## 30S ribosomal protein S10 (rpsJ) in Rhizobium favelukesii

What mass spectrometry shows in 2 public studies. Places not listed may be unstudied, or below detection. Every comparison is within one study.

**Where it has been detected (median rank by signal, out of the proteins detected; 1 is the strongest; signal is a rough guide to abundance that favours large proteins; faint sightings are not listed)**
• cultured cells — no. 230 of 3300 (1 study)

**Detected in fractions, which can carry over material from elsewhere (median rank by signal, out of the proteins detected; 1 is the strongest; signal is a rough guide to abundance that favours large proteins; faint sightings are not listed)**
• cultured cells, membranes — no. 180 of 2800 (1 study)
• cultured cells, cytosol — no. 220 of 1800 (1 study)